PF3D7_0605100 RNA-binding protein, putative in Plasmodium falciparum

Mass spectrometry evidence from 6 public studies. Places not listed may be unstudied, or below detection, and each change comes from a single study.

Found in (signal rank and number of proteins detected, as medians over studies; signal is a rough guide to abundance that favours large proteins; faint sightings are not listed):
  gametocytes  rank 210 of 4300 (1 study)
  cultured cells (Plasmodium falciparum with Homo sapiens)  rank 320 of 2500 (1 study)
  asexual blood stage (Plasmodium falciparum with Homo sapiens)  rank 510 of 5900 (1 study)
  cultured cells  rank 420 of 3500 (3 studies, 260 to 530)
  stage V gametocytes  rank 1400 of 2300 (1 study)